Arabidopsis thaliana At5g55610 (Isopentenyl-diphosphate delta-isomerase)

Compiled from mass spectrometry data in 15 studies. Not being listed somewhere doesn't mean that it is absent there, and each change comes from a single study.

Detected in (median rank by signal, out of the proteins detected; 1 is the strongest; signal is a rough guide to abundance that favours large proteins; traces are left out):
- root	rank 920 of 6600 (3 studies, 510 to 1300)
- shoot	rank 1700 of 5000 (2 studies, 1200 to 2300)
- seedling	rank 2100 of 4300 (5 studies, 1700 to 3900)
- leaf	rank 2100 of 3700 (3 studies, 1800 to 3000)
- whole plant	rank 2600 of 4600 (3 studies, 1600 to 3100)

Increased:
- leaves of 28-day-old Arabidopsis thaliana plants; pNHP2 line vs wild type: 1.5-fold (n=3)

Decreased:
- Arabidopsis thaliana plants; nitrogen starvation vs control with nitrogen, in atg7 knockout: 2-fold (n=4)